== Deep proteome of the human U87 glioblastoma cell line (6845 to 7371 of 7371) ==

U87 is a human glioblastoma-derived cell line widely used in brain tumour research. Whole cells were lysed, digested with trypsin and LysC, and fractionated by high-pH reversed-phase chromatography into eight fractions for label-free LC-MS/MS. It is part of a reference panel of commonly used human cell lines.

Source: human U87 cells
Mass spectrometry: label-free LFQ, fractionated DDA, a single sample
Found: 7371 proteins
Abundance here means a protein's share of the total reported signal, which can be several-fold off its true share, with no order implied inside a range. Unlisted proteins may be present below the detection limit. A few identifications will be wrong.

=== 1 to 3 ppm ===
A8K7A4 – Methionine adenosyltransferase 2 subunit beta
ABCB9
ABHD4
ADIPOR1
AKT3
ALG14
ALKBH8
ANAPC13
AP5B1
ARL13B
ARV1
ATF6B
ATG4A
ATXN1L
B3GALNT1
B3KVD4 – cDNA FLJ16429 fis, clone BRACE3008238, highly similar to Zinc finger and BTB domain-containing protein 4
B4DG31 – Plastin-3
B7Z582 – Annexin
BAK1
BBLN
BCL3
BNIP2
C15orf39
C2CD2L
C6orf136
C9orf72
CAPN15
CCDC61
CCDC92
CD99L2
CDT1
CENPI
CENPP
CEP78
CEP85
CERS5
CLSPN
CNEP1R1
CNNM3
COL13A1
CROT
CSNK1G1
CTTNBP2
DENND4B
DTX2
DYNC2LI1
EEF1AKMT2
ENC1
ESRRA
ETV6
EVI2B
EXT1
FA2H
FAM133B/FAM133A
FANCG
FASTKD3
FBXL12
FBXO5
FGFR1OP2
FHL3
FUT11
GCFC2
GTF3C6
IBTK
IDS
INO80B
JADE1
KATNBL1
KDM5A
KIF18A
KXD1
LDHD
LPGAT1
LRP12
LZTS2
MED31
MINDY2
MLXIP
MON1A
MOXD1
MTMR10
MUS81
MUTYH
NAGPA
NBEA
NCOA2
NUDT12
NUDT14
NUFIP1
ODF2
PAIP2
PARD6B
PCYOX1L
PEX13
PHF19
PHLDA3
PIK3R3
PLAAT3
PLD2
PLEKHA8
PLEKHB2
PLEKHN1
PLSCR3
POMGNT2
PRKD3
PTPRS
PWWP2A
REX1BD
RMI1
RNASEL
RNF146
RNFT2
RPAIN
S100A3
SCML2
SEC14L1
SGMS1
SH3RF1
SHQ1
SKA3
SKIL
SLC25A36
SLC38A9
SMPD2
SNAPC2
SPA17
SPINDOC
STC1
STK17B
STOML1
SUCO
SUPT3H
SYCP1
TEAD3
THBD
TINF2
TMEM134
TMEM59
TPPP
TRIM41
TRIM9
TSHZ3
TSKU
TTC12
TTC39B
UBXN2B
UGGT2
YDJC
ZCCHC2
ZCCHC9
ZKSCAN1
ZNF346
ZNF385A
ZNF771
ZSWIM8

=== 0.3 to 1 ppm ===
ABCA2
ABCG2
ABHD13
ABHD17A
ABHD18
ABITRAM
ABT1
ACP7
ADCK5
ADCY3
ADCY6
ADIPOR2
AKNA
AMBRA1
AMD1
AMN1
ANKH
ANKRD13D
ANKRD26
ANKRD39
AP1G2
APBB1
APC
AREL1
ARHGAP24
ARHGEF17
ARL5B
ARSD
ATG4C
ATP9B
B4E138 – cDNA FLJ50940, highly similar to PHD finger protein 6
BBS9
BCDIN3D
BCL11B
BDH1
BICC1
BICRA
BMPR1A
BRIP1
C18orf21
CABIN1
CALHM2
CALML3
CAMK1D
CAMK2N1
CASKIN2
CASP10
CCDC167
CCDC71
CCNYL1
CCSER2
CDC25C
CDC42EP2
CDC7
CENPL
CENPO
CEP120
CEP20
CEP89
CHD6
CHEK1
CHN1
CHST12
CNOT6
COQ4
CSGALNACT2
CST3
CTDSP2
CUEDC1
CUL9
CWF19L2
CYREN
CYTH1
DCAF10
DCAF4
DENND1A
DENND2B
DENND6A
DHRS13
DPY19L4
DROSHA
DSG1
DYNC2I1
DYRK1B
ECM1
ELAC1
ELK3
EPB41L4B
EPC1
EPC2
ESCO2
ETNK1
EXOC6
FAM117B
FAM118A
FAM171A1
FAM76A
FAP
FICD
FKBPL
FKTN
FZD8
GFOD2
GLI2
GON4L
GPATCH2
GPBP1
GPCPD1
GPRASP2
GYPC
GZF1
HCN2
HECW1
HERC3
HLA-E
HPS4
HRMT1L2
HSD11B1
IFT88
IKZF4
IL13RA1
INO80
INTS8
IP6K1
IRF9
ISG20L2
ITM2C
JAK2
JDP2
JOSD1
KDELR3
KDM4B
KDM8
KIAA0586
KLHDC2
KLHL13
KLHL25
LCOR
LCORL
LIN54
LIN9
LIX1L
LMTK2
LRRC8C
LRRC8D
LTBP4
LTO1
LYN
LYST
MAML1
MAN2B2
MAPK12
MAPK6
MARCHF7
MARK1
MARK4
MAST3
MBIP
MCRS1
MDM2
MDM4
MEGF8
METTL21A
MFSD14B
MFSD4B
MGARP
MIEF2
MKNK1
MLX
MNT
MOCOS
MSL3/MSL3B
MTFR2
MTMR3
MYBL2
MYO10
NACC2
NAGS
NCK2
NDFIP2
NDST1
NEK3
NEK4
NIPA2
NKAPD1
NRG1
OFD1
ORC6
OSBPL5
OSBPL7
PAMR1
PANK2
PAX6
PCBP4
PCGF3
PDCD2
PDGFC
PDK1
PDK3
PHF1
PHF20
PHF20L1
PIAS3
PIAS4
PIGB
PIGH
PKIA
PLD6
PLEKHA3
PLEKHG2
PLEKHH3
PLEKHJ1
PLXNA3
POC5
POLL
POLR3K
PRKAA2
PRPF40B
PRUNE1
PTPDC1
Q86T04 – Full-length cDNA clone CS0DJ014YO21 of T cells (Jurkat cell line) of Homo sapiens (human)
RAB30
RAB33B
RAB40C
RAB9B
RAD1
RAD51D
RAD9A
RALGAPA1
RAPGEF1
RASSF3
RAVER2
RBBP8
RBM23
RECQL4
RECQL5
REL
REXO1
RFFL
RFWD3
RGL2
RGPD1/RGPD2
RGS12
RHBDF1
RIC1
RILP
RLF
RLIM
RNF10
RNF138
RPAP2
RPS6KA5
RREB1
SCD5
SELENON
SENP2
SENP7
SETD1B
SETMAR
SGO2
SH3BP5
SHROOM1
SIK3
SIX5
SLC25A35
SLC25A42
SLC2A8
SLC37A4
SMYD4
SNAPC5
SNX19
SOD3
SOS2
SP110
SPHK2
SPICE1
SPRED1
SRGN
SS18L2
SSX2IP
ST3GAL2
STARD13
STYX
SUOX
SUV39H1
SYT11
TAF11
TATDN2
TBC1D1
TBC1D9
TBCK
TBPL1
TBX2
TCF4
TCHP
TCTN3
TECPR1
TEDC1
TENM3
TENT2
TEP1
TERF1
TFPI
THAP12
TIAM1
TMCC3
TMEM39B
TMEM50B
TMEM67
TMOD1
TNRC6B
TNS2
TOP1MT
TRIM14
TRIML2
TROAP
TRPM4
TTC3
TUT4
UBAC2
UBN2
USP12
USP38
USP6NL
WHAMM
XPR1
XRCC3
YJU2B
ZBTB24
ZBTB33
ZBTB40
ZBTB48
ZC3H12A
ZC4H2
ZCCHC10
ZCCHC7
ZDHHC4
ZFP64
ZFPM1
ZMAT5
ZMYM1
ZNF131
ZNF318
ZNF335
ZNF417
ZNF462
ZNF503
ZNF512B
ZNF526
ZNF532
ZNF654
ZNF688
ZNF740
ZSWIM1

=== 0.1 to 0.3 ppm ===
ARHGEF3
BBS7
BST1
CHSY3
CLCN6
DYNLT2B
GLB1L2
GPATCH3
L3MBTL3
MAN2A2
MAST4
NDST2
NR2F6
RUBCN
TPST2
ZNF513
ZNF7

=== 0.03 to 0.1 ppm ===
SPTB